Alpha-1,4 glucan phosphorylase (PYGL), Felis catus

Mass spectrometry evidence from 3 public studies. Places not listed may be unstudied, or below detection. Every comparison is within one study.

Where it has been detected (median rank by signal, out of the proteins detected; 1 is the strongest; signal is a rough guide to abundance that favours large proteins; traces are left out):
• blood serum | #350 of 1600 (1 study)
• skeletal muscle | #730 of 2100 (1 study)
• connective tissue | #960 of 1800 (1 study)
• oocytes | #1900 of 3200 (1 study)